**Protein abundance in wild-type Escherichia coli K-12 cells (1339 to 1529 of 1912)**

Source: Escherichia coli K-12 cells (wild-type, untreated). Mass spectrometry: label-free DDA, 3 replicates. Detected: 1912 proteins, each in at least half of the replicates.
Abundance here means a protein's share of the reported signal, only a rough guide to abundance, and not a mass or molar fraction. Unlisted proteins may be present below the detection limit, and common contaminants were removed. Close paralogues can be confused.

1339. dapE – Succinyl-diaminopimelate desuccinylase [P0AED7]  17 ppm
1340. hisH – Imidazole glycerol phosphate synthase subunit HisH [P60595]  17 ppm
1341. moeB – Molybdopterin-synthase adenylyltransferase [P12282]  17 ppm
1342. aldB – Aldehyde dehydrogenase B [P37685]  17 ppm
1343. hemN – Oxygen-independent coproporphyrinogen III oxidase [P32131]  17 ppm
1344. frc – Formyl-CoA:oxalate CoA-transferase [P69902]  17 ppm
1345. yciA – Acyl-CoA thioester hydrolase YciA [P0A8Z0]  17 ppm
1346. spoT – Bifunctional (p)ppGpp synthase/hydrolase SpoT [P0AG24]  17 ppm
1347. glnE – Bifunctional glutamine synthetase adenylyltransferase/adenylyl-removing enzyme [P30870]  17 ppm
1348. nudF – ADP-ribose pyrophosphatase [Q93K97]  17 ppm
1349. wecE – dTDP-4-amino-4,6-dideoxygalactose transaminase [P27833]  17 ppm
1350. ptsA – Multiphosphoryl transfer protein 2 [P32670]  17 ppm
1351. yoaE – UPF0053 inner membrane protein YoaE [P0AEC0]  17 ppm
1352. pncB – Nicotinate phosphoribosyltransferase [P18133]  17 ppm
1353. uhpA – Transcriptional regulatory protein UhpA [P0AGA6]  17 ppm, found in 2 of 3
1354. rmf – Ribosome modulation factor [P0AFW2]  16 ppm
1355. tsaC – Threonylcarbamoyl-AMP synthase [P45748]  16 ppm
1356. rof – Protein rof [P0AFW8]  16 ppm
1357. lacI – Lactose operon repressor [P03023]  16 ppm
1358. ynhG – Probable L,D-transpeptidase YnhG [P76193]  16 ppm
1359. yfgD – Uncharacterized protein YfgD [P76569]  16 ppm
1360. rsd – Regulator of sigma D [P0AFX4]  16 ppm
1361. nadB – L-aspartate oxidase [P10902]  16 ppm
1362. tatC – Sec-independent protein translocase protein TatC [P69423]  16 ppm
1363. lpxL – Lipid A biosynthesis lauroyltransferase [P0ACV0]  16 ppm
1364. ghxQ – Guanine/hypoxanthine permease GhxQ [Q46817]  16 ppm
1365. argO – Arginine exporter protein ArgO [P11667]  16 ppm
1366. letB – Lipophilic envelope-spanning tunnel protein B [P76272]  16 ppm
1367. sspB – Stringent starvation protein B [P0AFZ3]  16 ppm
1368. trmH – tRNA (guanosine(18)-2'-O)-methyltransferase [P0AGJ2]  16 ppm
1369. ubiH – 2-octaprenyl-6-methoxyphenol hydroxylase [P25534]  16 ppm
1370. rseB – Sigma-E factor regulatory protein RseB [P0AFX9]  16 ppm
1371. ydjF – Uncharacterized HTH-type transcriptional regulator YdjF [P77721]  16 ppm
1372. mdoB – Phosphoglycerol transferase I [P39401]  16 ppm
1373. yehS – Uncharacterized protein YehS [P33355]  16 ppm
1374. rsmI – Ribosomal RNA small subunit methyltransferase I [P67087]  15 ppm
1375. glgX – Glycogen debranching enzyme [P15067]  15 ppm
1376. gabD – Succinate-semialdehyde dehydrogenase [NADP(+)] GabD [P25526]  15 ppm
1377. agaV – N-acetylgalactosamine-specific phosphotransferase enzyme IIB component 2 [P42904]  15 ppm
1378. purF – Amidophosphoribosyltransferase [P0AG16]  15 ppm
1379. yceM – Putative oxidoreductase YceM [P75931]  15 ppm
1380. ahr – Aldehyde reductase Ahr [P27250]  15 ppm, found in 2 of 3
1381. nadR – Trifunctional NAD biosynthesis/regulator protein NadR [P27278]  15 ppm
1382. rph – Truncated inactive ribonuclease PH [P0CG19]  15 ppm
1383. tcyP – L-cystine transporter TcyP [P77529]  15 ppm
1384. ubiC – Chorismate pyruvate-lyase [P26602]  15 ppm
1385. tcyN – L-cystine transport system ATP-binding protein TcyN [P37774]  15 ppm
1386. flgC – Flagellar basal-body rod protein FlgC [P0ABX2]  15 ppm
1387. flgA – Flagella basal body P-ring formation protein FlgA [P75933]  15 ppm
1388. pepE – Peptidase E [P0A7C6]  15 ppm
1389. yjcE – Uncharacterized Na(+)/H(+) exchanger YjcE [P32703]  15 ppm
1390. pdxA – 4-hydroxythreonine-4-phosphate dehydrogenase [P19624]  15 ppm
1391. lplA – Lipoate-protein ligase A [P32099]  15 ppm
1392. argD – Acetylornithine/succinyldiaminopimelate aminotransferase [P18335]  14 ppm
1393. rluF – Dual-specificity RNA pseudouridine synthase RluF [P32684]  14 ppm
1394. rimJ – [Ribosomal protein uS5]-alanine N-acetyltransferase [P0A948]  14 ppm
1395. potB – Spermidine/putrescine transport system permease protein PotB [P0AFK4]  14 ppm
1396. lsrB – Autoinducer 2-binding protein LsrB [P76142]  14 ppm
1397. tmk – Thymidylate kinase [P0A720]  14 ppm
1398. mrcA – Penicillin-binding protein 1A [P02918]  14 ppm
1399. thiL – Thiamine-monophosphate kinase [P0AGG0]  14 ppm
1400. nadK – NAD kinase [P0A7B3]  14 ppm
1401. elaB – Protein ElaB [P0AEH5]  14 ppm
1402. ygjR – Uncharacterized oxidoreductase YgjR [P42599]  14 ppm
1403. lptC – Lipopolysaccharide export system protein LptC [P0ADV9]  14 ppm
1404. ruvA – Holliday junction branch migration complex subunit RuvA [P0A809]  14 ppm
1405. lptG – Lipopolysaccharide export system permease protein LptG [P0ADC6]  14 ppm
1406. yegP – UPF0339 protein YegP [P76402]  14 ppm
1407. ycdY – Chaperone protein YcdY [P75915]  14 ppm
1408. yhbW – Luciferase-like monooxygenase [P0ADV5]  14 ppm
1409. cnoX – Chaperedoxin [P77395]  14 ppm
1410. yejM – Inner membrane protein YejM [P0AD27]  14 ppm
1411. yafC – Uncharacterized HTH-type transcriptional regulator YafC [P30864]  13 ppm
1412. ibpB – Small heat shock protein IbpB [P0C058]  13 ppm
1413. actP – Cation/acetate symporter ActP [P32705]  13 ppm
1414. ubiJ – Ubiquinone biosynthesis accessory factor UbiJ [P0ADP7]  13 ppm
1415. wecC – UDP-N-acetyl-D-mannosamine dehydrogenase [P27829]  13 ppm
1416. nmpC – Putative outer membrane porin protein NmpC [P21420]  13 ppm
1417. hsdS – Type I restriction enzyme EcoKI specificity subunit [P05719]  13 ppm
1418. ansB – L-asparaginase 2 [P00805]  13 ppm
1419. tamB – Translocation and assembly module subunit TamB [P39321]  13 ppm
1420. yidR – Uncharacterized protein YidR [P31455]  13 ppm
1421. rlmM – Ribosomal RNA large subunit methyltransferase M [P0ADR6]  13 ppm
1422. rnk – Regulator of nucleoside diphosphate kinase [P0AFW4]  13 ppm
1423. matP – Macrodomain Ter protein [P0A8N0]  13 ppm
1424. rsmE – Ribosomal RNA small subunit methyltransferase E [P0AGL7]  13 ppm
1425. zur – Zinc uptake regulation protein [P0AC51]  13 ppm
1426. eutB – Ethanolamine ammonia-lyase large subunit [P0AEJ6]  12 ppm
1427. motB – Motility protein B [P0AF06]  12 ppm
1428. dtd – D-aminoacyl-tRNA deacylase [P0A6M4]  12 ppm
1429. tsaE – tRNA threonylcarbamoyladenosine biosynthesis protein TsaE [P0AF67]  12 ppm
1430. rlmD – 23S rRNA (uracil(1939)-C(5))-methyltransferase RlmD [P55135]  12 ppm
1431. speC – Constitutive ornithine decarboxylase [P21169]  12 ppm
1432. nudE – ADP compounds hydrolase NudE [P45799]  12 ppm
1433. cmoB – tRNA U34 carboxymethyltransferase [P76291]  12 ppm
1434. xerD – Tyrosine recombinase XerD [P0A8P8]  12 ppm
1435. brnQ – Branched-chain amino acid permease BrnQ [P0AD99]  12 ppm
1436. yccX – Acylphosphatase [P0AB65]  12 ppm, found in 2 of 3
1437. lpxB – Lipid-A-disaccharide synthase [P10441]  12 ppm
1438. pqiB – Intermembrane transport protein PqiB [P43671]  12 ppm
1439. yhdE – dTTP/UTP pyrophosphatase [P25536]  11 ppm
1440. lolE – Lipoprotein-releasing system transmembrane protein LolE [P75958]  11 ppm
1441. yqgF – Putative pre-16S rRNA nuclease [P0A8I1]  11 ppm
1442. rffG – dTDP-glucose 4,6-dehydratase 2 [P27830]  11 ppm
1443. yfbR – 5'-deoxynucleotidase YfbR [P76491]  11 ppm
1444. lgt – Phosphatidylglycerol--prolipoprotein diacylglyceryl transferase [P60955]  11 ppm
1445. pcm – Protein-L-isoaspartate O-methyltransferase [P0A7A5]  11 ppm
1446. yjaG – Uncharacterized protein YjaG [P32680]  11 ppm, found in 2 of 3
1447. trxC – Thioredoxin 2 [P0AGG4]  11 ppm
1448. yrfF – Putative membrane protein IgaA homolog [P45800]  11 ppm
1449. holC – DNA polymerase III subunit chi [P28905]  11 ppm
1450. yfiH – Purine nucleoside phosphorylase YfiH [P33644]  11 ppm
1451. waaF – Lipopolysaccharide heptosyltransferase 2 [P37692]  11 ppm
1452. ugpQ – Glycerophosphodiester phosphodiesterase, cytoplasmic [P10908]  11 ppm
1453. pdeN – Probable cyclic di-GMP phosphodiesterase PdeN [P76446]  11 ppm
1454. tktB – Transketolase 2 [P33570]  11 ppm
1455. argB – Acetylglutamate kinase [P0A6C8]  11 ppm
1456. yjhU – Uncharacterized transcriptional regulator YjhU [P39356]  11 ppm
1457. rbbA – Ribosome-associated ATPase [P37624]  11 ppm
1458. ispD – 2-C-methyl-D-erythritol 4-phosphate cytidylyltransferase [Q46893]  11 ppm
1459. dgcJ – Probable diguanylate cyclase DgcJ [P76237]  11 ppm
1460. fetA – Probable iron export ATP-binding protein FetA [P77279]  11 ppm, found in 2 of 3
1461. dnaC – Replicative helicase loader DnaC [P0AEF0]  11 ppm
1462. yaeQ – Uncharacterized protein YaeQ [P0AA97]  11 ppm
1463. yfhH – Uncharacterized HTH-type transcriptional regulator YfhH [P37767]  10 ppm
1464. yidQ – Uncharacterized protein YidQ [P0ADM4]  10 ppm
1465. rna – Ribonuclease I [P21338]  10 ppm
1466. bioH – Pimeloyl-[acyl-carrier protein] methyl ester esterase [P13001]  10 ppm
1467. smrB – Ribosome rescue factor SmrB [P0A8B2]  10 ppm
1468. mqsA – Antitoxin MqsA [Q46864]  10 ppm
1469. rseP – Regulator of sigma-E protease RseP [P0AEH1]  10 ppm
1470. hybD – Hydrogenase 2 maturation protease [P37182]  10 ppm
1471. aas – Bifunctional protein Aas [P31119]  10 ppm
1472. yafJ – Putative glutamine amidotransferase YafJ [Q47147]  10 ppm
1473. surE – 5'/3'-nucleotidase SurE [P0A840]  9.9 ppm
1474. lasT – Uncharacterized tRNA/rRNA methyltransferase LasT [P37005]  9.9 ppm
1475. ubiK – Ubiquinone biosynthesis accessory factor UbiK [Q46868]  9.9 ppm, found in 2 of 3
1476. amyA – Cytoplasmic alpha-amylase [P26612]  9.7 ppm
1477. ybdG – Mechanosensing system component YbdG [P0AAT4]  9.7 ppm
1478. waaG – Lipopolysaccharide glucosyltransferase WaaG [P25740]  9.7 ppm
1479. dxr – 1-deoxy-D-xylulose 5-phosphate reductoisomerase [P45568]  9.7 ppm
1480. fimG – Protein FimG [P08190]  9.6 ppm, found in 2 of 3
1481. ubiA – 4-hydroxybenzoate octaprenyltransferase [P0AGK1]  9.6 ppm
1482. yihD – Protein YihD [P0ADP9]  9.6 ppm
1483. yebE – Inner membrane protein YebE [P33218]  9.5 ppm
1484. yciC – UPF0259 membrane protein YciC [P21365]  9.5 ppm, found in 2 of 3
1485. menC – o-succinylbenzoate synthase [P29208]  9.3 ppm
1486. mraY – Phospho-N-acetylmuramoyl-pentapeptide-transferase [P0A6W3]  9.3 ppm
1487. cutC – PF03932 family protein CutC [P67826]  9.3 ppm, found in 2 of 3
1488. lpxT – Lipid A 1-diphosphate synthase [P76445]  9.2 ppm
1489. ubiB – Probable protein kinase UbiB [P0A6A0]  9.2 ppm
1490. hdfR – HTH-type transcriptional regulator HdfR [P0A8R9]  9.2 ppm
1491. adiA – Biodegradative arginine decarboxylase [P28629]  9.2 ppm
1492. ftsI – Peptidoglycan D,D-transpeptidase FtsI [P0AD68]  9.1 ppm
1493. yibF – Uncharacterized GST-like protein YibF [P0ACA1]  9.1 ppm
1494. ilvD – Dihydroxy-acid dehydratase [P05791]  9.1 ppm
1495. yeiE – Uncharacterized HTH-type transcriptional regulator YeiE [P0ACR4]  9.1 ppm
1496. yqaB – Fructose-1-phosphate phosphatase YqaB [P77475]  9.1 ppm
1497. yigA – Uncharacterized protein YigA [P23305]  9 ppm
1498. rarA – Replication-associated recombination protein A [P0AAZ4]  9 ppm
1499. plsX – Phosphate acyltransferase [P27247]  9 ppm
1500. yagE – Putative 2-dehydro-3-deoxy-D-gluconate aldolase YagE [P75682]  8.8 ppm
1501. argE – Acetylornithine deacetylase [P23908]  8.8 ppm
1502. rlmF – Ribosomal RNA large subunit methyltransferase F [P75782]  8.8 ppm
1503. ade – Adenine deaminase [P31441]  8.8 ppm
1504. napA – Periplasmic nitrate reductase [P33937]  8.7 ppm
1505. oppF – Oligopeptide transport ATP-binding protein OppF [P77737]  8.7 ppm
1506. aroE – Shikimate dehydrogenase (NADP(+)) [P15770]  8.7 ppm
1507. thiB – Thiamine-binding periplasmic protein [P31550]  8.6 ppm
1508. yhhM – Uncharacterized protein YhhM [P37615]  8.6 ppm
1509. yjhP – Uncharacterized protein YjhP [P39367]  8.5 ppm
1510. serB – Phosphoserine phosphatase [P0AGB0]  8.5 ppm
1511. mazG – Nucleoside triphosphate pyrophosphohydrolase [P0AEY3]  8.5 ppm
1512. yegH – UPF0053 protein YegH [P76389]  8.4 ppm
1513. fieF – Cation-efflux pump FieF [P69380]  8.4 ppm
1514. ybaY – Uncharacterized lipoprotein YbaY [P77717]  8.4 ppm
1515. ftsK – DNA translocase FtsK [P46889]  8.3 ppm
1516. zapE – Cell division protein ZapE [P64612]  8.3 ppm
1517. hdeD – Protein HdeD [P0AET5]  8.2 ppm
1518. lapB – Lipopolysaccharide assembly protein B [P0AB58]  8.2 ppm
1519. nudJ – Phosphatase NudJ [P0AEI6]  8.1 ppm
1520. fadI – 3-ketoacyl-CoA thiolase FadI [P76503]  8.1 ppm
1521. dicA – HTH-type transcriptional regulator DicA [P06966]  8.1 ppm
1522. lpxM – Lipid A biosynthesis myristoyltransferase [P24205]  8.1 ppm
1523. hxpA – Hexitol phosphatase A [P77625]  8 ppm
1524. mltA – Membrane-bound lytic murein transglycosylase A [P0A935]  8 ppm
1525. yiiS – UPF0381 protein YiiS [P32162]  7.9 ppm
1526. yegR – Uncharacterized protein YegR [P76406]  7.9 ppm, found in 2 of 3
1527. cysM – Cysteine synthase B [P16703]  7.9 ppm
1528. recJ – Single-stranded-DNA-specific exonuclease RecJ [P21893]  7.8 ppm
1529. gsiB – Glutathione-binding protein GsiB [P75797]  7.8 ppm